# MSH3 (DNA mismatch repair protein Msh3) in Homo sapiens (entries 1 to 230 of 460)

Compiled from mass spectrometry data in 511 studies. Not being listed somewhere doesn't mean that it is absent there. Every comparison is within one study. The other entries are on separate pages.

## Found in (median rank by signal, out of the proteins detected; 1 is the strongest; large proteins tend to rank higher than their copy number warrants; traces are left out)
  vertebra bone marrow	no. 550 of 5400 (1 study)
  CD34+ bone marrow cells	no. 600 of 4100 (1 study)
  D283 Med cells	no. 1000 of 9600 (1 study)
  pelvis bone marrow	no. 840 of 5500 (1 study)
  PEO1 cells	no. 970 of 6300 (1 study)
  A549-hACE2 cells (Homo sapiens with Severe acute respiratory syndrome coronavirus 2)	no. 1200 of 6700 (1 study)
  A549-hACE2 cells	no. 1200 of 6700 (1 study)
  embryoid bodies	no. 1200 of 7200 (1 study)
  OCI-Ly1 cells	no. 1400 of 7900 (1 study)
  OV81.2 cells	no. 1300 of 7200 (1 study)
  OV231 cells	no. 1300 of 7200 (1 study)
  NCI-H929 cells	no. 1500 of 8500 (1 study)
  AML blasts	no. 1300 of 5800 (2 studies, 680 to 1800)
  trophectoderm-like cells	no. 1600 of 8600 (1 study)
  KBM-7 cells	no. 1500 of 7500 (1 study)
  QBI-293 cells	no. 1500 of 7000 (1 study)
  RC-K8 cells	no. 1600 of 7800 (1 study)
  mammary epithelial and breast cancer cell lines	no. 1200 of 4300 (1 study)
  LPS141 cells	no. 1600 of 6600 (1 study)
  K029A cells	no. 1700 of 6600 (1 study)
  LS180 cells	no. 2300 of 11000 (1 study)
  SK-MEL-2 cells	no. 1800 of 6600 (1 study)
  Flp-In T-REx 293 cells	no. 2000 of 8300 (1 study)
  293T cells (Homo sapiens with Severe acute respiratory syndrome coronavirus 2)	no. 2000 of 7600 (1 study)
  OVCAR-3 cells	no. 2100 of 8700 (2 studies, 800 to 3400)
  ARPE-19 cells	no. 2100 of 8300 (1 study)
  293T cells	no. 2000 of 7600 (1 study)
  MEL202 R625G-DEG cells	no. 2000 of 7900 (1 study)
  HCT-15 cells	no. 1700 of 5400 (1 study)
  SW1463 cells	no. 2200 of 8600 (1 study)
  osteosarcoma cells	no. 2000 of 7100 (1 study)
  giant cell tumor of bone cells	no. 2000 of 7000 (1 study)
  PANC-1 cells	no. 2000 of 7200 (4 studies, 1200 to 4500)
  iPSC-derived midbrain progenitor cells	no. 1900 of 6700 (1 study)
  pancreatic cancer cells	no. 2000 of 7000 (2 studies, 1300 to 2700)
  HMy2.C1R cells	no. 2100 of 7700 (1 study)
  iPSC-derived neuronal cells	no. 2100 of 7600 (1 study)
  HaCaT cells (Homo sapiens with Human alphaherpesvirus 1)	no. 1800 of 5800 (1 study)
  hTERT RPE-1 cells	no. 2200 of 7800 (2 studies, 2100 to 2200)
  induced hepatocytes	no. 1900 of 5900 (1 study)
  mammary xenograft tumor (Homo sapiens with Mus musculus)	no. 2200 of 8100 (1 study)
  NCI-H1568 cells	no. 2100 of 7200 (1 study)
  THP-1 macrophages (Homo sapiens with Vaccinia virus)	no. 2100 of 7200 (1 study)
  pelvis	no. 1900 of 5400 (1 study)
  TEX cells	no. 2100 of 6800 (1 study)
  HPAC cells	no. 2000 of 6100 (1 study)
  A549-ACE2 cells	no. 1800 of 5100 (3 studies, 1700 to 3300)
  blastocyst	no. 1900 of 5800 (1 study)
  A549-ACE2 cells (Homo sapiens with Severe acute respiratory syndrome coronavirus 2)	no. 1800 of 5200 (3 studies, 1800 to 3400)
  induced pluripotent stem cells	no. 2200 of 7500 (16 studies, middle half 1800 to 3100)
  JJN-3 cells	no. 2400 of 8400 (1 study)
  melanoma	no. 2200 of 7400 (2 studies, 940 to 3500)
  MCF7 and T47D cells	no. 2300 of 7400 (1 study)
  foreskin fibroblasts	no. 2300 of 7200 (1 study)
  skull bone marrow	no. 1800 of 4300 (1 study)
  CD8+ CAR-T cells	no. 2100 of 6400 (1 study)
  BT-549 cells	no. 2300 of 7200 (2 studies, 1600 to 3000)
  DLD-1 cells	no. 2400 of 7800 (4 studies, 1200 to 3500)
  A549 cells (Homo sapiens with Simian adenovirus Y25 with Severe acute respiratory syndrome coronavirus 2)	no. 2200 of 6400 (1 study)
  iPS cells	no. 1800 of 4300 (3 studies, 1700 to 4000)
  mesangial cells	no. 2300 of 6800 (1 study)
  HFFF-TERT fibroblasts (Homo sapiens with human cytomegalovirus)	no. 2100 of 5800 (1 study)
  SU.86.86 cells	no. 2500 of 7900 (1 study)
  A549 cells (Homo sapiens with Human adenovirus C serotype 5)	no. 2100 of 5600 (1 study)
  bone marrow mesenchymal stem cells	no. 2400 of 7100 (1 study)
  MOLT-4 cells	no. 2100 of 5600 (2 studies, 1900 to 2300)
  SEM cells	no. 2500 of 8100 (1 study)
  SW480 and SW620 cells	no. 1700 of 3700 (1 study)
  iPSC-derived neural cells	no. 2600 of 8300 (1 study)
  glioma stem cells	no. 2400 of 7000 (3 studies, 1600 to 3400)
  LM2 cells	no. 2500 of 7400 (1 study)
  TT cells	no. 2600 of 8100 (1 study)
  Flp-In 293 cells	no. 2600 of 7700 (1 study)
  cultured breast cell line	no. 2500 of 6900 (1 study)
  SH-SY5Y cells	no. 2600 of 7500 (11 studies, middle half 2400 to 3700)
  kidney tubular epithelial cells	no. 2900 of 9200 (1 study)
  A549 cells (Homo sapiens with Influenza A virus)	no. 2800 of 8600 (3 studies, 2600 to 4000)
  GAMG cells	no. 2500 of 7000 (2 studies, 2300 to 2700)
  T-REx-293 cells	no. 2500 of 7100 (2 studies, 2200 to 2800)
  IMR-32 cells	no. 1700 of 3200 (1 study)
  TIG-3 cells	no. 2500 of 6700 (1 study)
  NCI-H23 cells	no. 2400 of 6100 (2 studies, 840 to 3900)
  cancer cell lines	no. 2600 of 6900 (2 studies, 2300 to 2800)
  MDA-MB-231-LM2 cells	no. 2300 of 5600 (1 study)
  hESC-derived organoids	no. 2600 of 7200 (1 study)
  CHME3 cells	no. 1900 of 3800 (1 study)
  EBC-1 cells	no. 2600 of 7100 (1 study)
  HEK293 cells	no. 2600 of 6800 (36 studies, middle half 2100 to 3200)
  osteoblasts	no. 2600 of 7100 (1 study)
  fibroblasts (Homo sapiens with Murine respirovirus)	no. 2700 of 7300 (1 study)
  KCNR cells	no. 2900 of 8700 (1 study)
  HEK293 Flp-In cells	no. 2900 of 8400 (1 study)
  Ishikawa cells	no. 2600 of 6800 (1 study)
  JeKo-1 cells	no. 2300 of 5500 (1 study)
  germinal vesicle oocytes	no. 2500 of 6000 (1 study)
  HT-1080 cells	no. 2900 of 8500 (2 studies, 2800 to 3100)
  RPMI-8226 cells	no. 2500 of 6200 (2 studies, 2200 to 2800)
  HFFF-TERT fibroblasts	no. 2600 of 6900 (2 studies, 2400 to 2900)
  Huh7 cells (Homo sapiens with Severe acute respiratory syndrome coronavirus 2)	no. 2800 of 7600 (1 study)
  T-ALL cells	no. 2800 of 7500 (1 study)
  Ramos cells	no. 2600 of 6600 (3 studies, 2000 to 3800)
  MCF-7 cells	no. 2700 of 7000 (14 studies, middle half 2000 to 3600)
  CD34+ hematopoietic stem/progenitor cells	no. 2700 of 7000 (1 study)
  SK-MEL-28 cells	no. 3300 of 11000 (1 study)
  H1299 cells	no. 2800 of 7500 (2 studies, 1900 to 3700)
  MKL-1 cells (Homo sapiens with Merkel cell polyomavirus)	no. 2000 of 3900 (1 study)
  neural stem cells	no. 3000 of 8400 (2 studies, 2600 to 3400)
  MDA-MB-468 cells	no. 2700 of 6700 (3 studies, 2400 to 3900)
  Merkel cell carcinoma xenograft tumor (Homo sapiens with Mus musculus)	no. 3400 of 11000 (1 study)
  iPSC-derived neurons	no. 2900 of 7500 (4 studies, 2600 to 3800)
  KG-1a cells	no. 2600 of 6000 (1 study)
  PSN1 cells	no. 3100 of 8900 (1 study)
  KYSE-270 cells	no. 3000 of 8300 (1 study)
  cancer-associated fibroblasts	no. 2600 of 6400 (1 study)
  K562 cells	no. 2800 of 7000 (14 studies, middle half 2300 to 3500)
  U-937 cells	no. 2600 of 6100 (4 studies, 1700 to 3900)
  1321N1 cells	no. 3500 of 11000 (1 study)
  HFFF-TERT fibroblasts (Homo sapiens with Vaccinia virus)	no. 2800 of 6900 (2 studies, 2500 to 3100)
  MIA PaCa-2 cells	no. 2800 of 6800 (5 studies, 1500 to 3700)
  LM3 cells	no. 2500 of 5300 (1 study)
  brain organoids (Homo sapiens with Oropouche virus)	no. 2500 of 5200 (1 study)
  KM12 cells	no. 2600 of 5500 (2 studies, 2300 to 2800)
  SW620 cells	no. 2800 of 6800 (3 studies, 2100 to 3300)
  peripheral blood leukemia cells	no. 2600 of 5600 (3 studies, 2600 to 2700)
  A549 cells (Homo sapiens with Influenza B virus)	no. 2500 of 5300 (1 study)
  AsPC-1 cells	no. 2800 of 6700 (1 study)
  RS4;11 cells	no. 2600 of 5800 (1 study)
  WaGa cells (Homo sapiens with Merkel cell polyomavirus)	no. 2200 of 4200 (1 study)
  SNU-C5 cells (Homo sapiens with Escherichia coli)	no. 3300 of 9100 (1 study)
  HEK293T cells	no. 2700 of 5800 (31 studies, middle half 2000 to 3100)
  PNT1A cells	no. 2600 of 5300 (1 study)
  1BR3-hTERT cells	no. 3000 of 7400 (1 study)
  induced neurons	no. 3100 of 7600 (3 studies, 2600 to 3600)
  patient-derived tumoroids	no. 2900 of 6600 (1 study)
  prostate cancer organoids	no. 3000 of 7100 (1 study)
  blood neutrophils	no. 2200 of 3900 (2 studies, 1800 to 2600)
  U251 cells	no. 2900 of 6600 (2 studies, 2500 to 3300)
  SK-N-BE(2) cells (Homo sapiens with Human alphaherpesvirus 3)	no. 2600 of 5600 (1 study)
  skin	no. 1900 of 2900 (1 study)
  SNU-C5 cells	no. 3200 of 8000 (1 study)
  HEK293T cells (Homo sapiens with Severe acute respiratory syndrome coronavirus 2)	no. 2600 of 5200 (1 study)
  OCI-AML3 cells	no. 2600 of 5200 (2 studies, 2400 to 2700)
  BT-474 cells	no. 3200 of 7700 (2 studies, 2300 to 4000)
  COR-L24 cells	no. 3300 of 8500 (1 study)
  2-cell embryo	no. 2800 of 6100 (1 study)
  cultured cancer cells	no. 3300 of 8300 (1 study)
  SIG-M5 cells	no. 2800 of 5800 (1 study)
  colorectal cancer organoids	no. 2900 of 6300 (2 studies, 2300 to 3500)
  embryonic stem cells	no. 3300 of 8100 (4 studies, 1400 to 4200)
  Ewing sarcoma cells	no. 3100 of 7300 (1 study)
  MDA-MB-231 cells	no. 3100 of 7000 (9 studies, middle half 2900 to 4100)
  tumor	no. 2900 of 6200 (1 study)
  neural progenitor cells	no. 3100 of 7300 (3 studies, 2900 to 4500)
  HCT116 cells	no. 3700 of 9900 (2 studies, 3300 to 4000)
  LS174T cells	no. 2900 of 6000 (1 study)
  UPMM3 cells	no. 2100 of 3200 (1 study)
  medulloblastoma tumor	no. 3400 of 8300 (1 study)
  lymphoma cell lines	no. 3500 of 9100 (1 study)
  UT-7 cells	no. 2900 of 5900 (1 study)
  LS1034 cells	no. 3300 of 7900 (1 study)
  RPE-1 cells	no. 2500 of 4600 (1 study)
  SNU-423 cells	no. 3000 of 6600 (1 study)
  BT-20 cells	no. 3400 of 8100 (1 study)
  enteroids	no. 3000 of 6300 (1 study)
  MD55A3 cells	no. 3300 of 7700 (1 study)
  A-498 cells	no. 3200 of 7400 (1 study)
  iPSC-derived cardiac cells	no. 3100 of 6800 (1 study)
  mobilized peripheral blood CD34+ cells	no. 3400 of 8300 (1 study)
  KG-1 cells	no. 2900 of 6000 (1 study)
  ME-1 cells	no. 2900 of 5800 (1 study)
  NB1 cells	no. 3500 of 8300 (2 studies, 2700 to 4300)
  THP-1 macrophages	no. 3000 of 6300 (2 studies, 2300 to 3800)
  SK-BR-3 cells	no. 2900 of 5700 (2 studies, 2100 to 3600)
  head and neck squamous cell carcinoma tumor	no. 3600 of 9200 (1 study)
  DKFZ-BT66 cells	no. 2900 of 5700 (1 study)
  MelJuSo cells	no. 3100 of 6700 (1 study)
  A375 cells	no. 3000 of 6000 (12 studies, middle half 2600 to 3300)
  SK-N-BE(2) cells	no. 3100 of 6600 (2 studies, 2600 to 3600)
  SW480 cells	no. 3300 of 7400 (6 studies, 2700 to 4400)
  T47D cells	no. 2900 of 5900 (3 studies, 1700 to 3500)
  HaCaT cells	no. 3500 of 8400 (3 studies, 1800 to 3800)
  iPSC-derived cardiomyocytes	no. 3600 of 8600 (2 studies, 2700 to 4500)
  A549 cells	no. 3200 of 7100 (20 studies, middle half 2700 to 3600)
  HT-29 cells	no. 3700 of 9100 (3 studies, 2900 to 3800)
  Hep3B2.1-7 cells	no. 3100 of 6600 (1 study)
  KM12L4a cells	no. 2900 of 5600 (1 study)
  skin tumor	no. 3100 of 6500 (1 study)
  Huh7 xenograft tumor (Homo sapiens with Mus musculus)	no. 2600 of 4400 (1 study)
  UPMD2 cells	no. 2200 of 3200 (1 study)
  HUVEC-CS cells	no. 3000 of 5900 (1 study)
  T24 cells	no. 3400 of 7700 (2 studies, 3200 to 3700)
  Expi293F cells	no. 2300 of 3400 (1 study)
  OCI-AML2 cells	no. 2900 of 5200 (2 studies, 2500 to 3200)
  MM.1S cells	no. 3100 of 5900 (5 studies, 1000 to 3200)
  GSC456 glioblastoma stem cells	no. 3300 of 7000 (1 study)
  MOLM-13 cells	no. 3500 of 7600 (2 studies, 3100 to 3900)
  THP-1 cells	no. 3100 of 6100 (9 studies, middle half 2600 to 3500)
  H460 cells	no. 3200 of 6500 (1 study)
  VCaP cells	no. 3400 of 7100 (1 study)
  Caco-2 cells (Homo sapiens with Severe acute respiratory syndrome coronavirus 2)	no. 3200 of 6300 (2 studies, 2600 to 3800)
  MAST109 cells	no. 3800 of 8700 (1 study)
  colon organoids	no. 3000 of 5400 (2 studies, 1600 to 4300)
  renal proximal tubular epithelial cells	no. 3500 of 7500 (1 study)
  breast	no. 3100 of 5900 (1 study)
  HAP1 cells	no. 3400 of 7100 (9 studies, middle half 3100 to 3800)
  mesenchymal stem cells	no. 3400 of 6900 (2 studies, 2600 to 4200)
  MEG-01 cells	no. 3500 of 7400 (1 study)
  vertebra	no. 3100 of 5700 (1 study)
  OVCAR-8 cells	no. 3300 of 6300 (2 studies, 3000 to 3500)
  PL-21 cells	no. 3100 of 5700 (1 study)
  leukemic stem/progenitor cells	no. 3600 of 7800 (1 study)
  SKM-1 cells	no. 3200 of 6000 (1 study)
  neurons	no. 3100 of 5800 (1 study)
  DAOY cells	no. 3400 of 7000 (1 study)
  pancreatic tumor	no. 3700 of 8200 (2 studies, 2900 to 4600)
  THP-1 cells (Homo sapiens with Semliki Forest virus)	no. 2900 of 4900 (1 study)
  bone marrow plasma cells	no. 3200 of 5900 (1 study)
  intestinal epithelial cell monolayers	no. 3100 of 5500 (1 study)
  medulloblastoma	no. 3600 of 7700 (2 studies, 3300 to 4000)
  aortic endothelial cells	no. 3900 of 8600 (1 study)
  retinal pigment epithelium	no. 3500 of 7100 (1 study)
  renal proximal tubular epithelial cells (Homo sapiens with BK polyomavirus)	no. 3600 of 7500 (1 study)
  soleus muscle	no. 3200 of 5800 (1 study)
  urothelial cells	no. 3600 of 7500 (1 study)
  A673 cells	no. 3300 of 6300 (1 study)
  double-positive cells	no. 3200 of 5800 (1 study)
  PLB-985 cells	no. 3200 of 5900 (1 study)
  PeTa cells	no. 2600 of 3700 (1 study)
  ovarian clear cell carcinoma cells	no. 3300 of 6100 (1 study)
  ML-2 cells	no. 3200 of 5800 (1 study)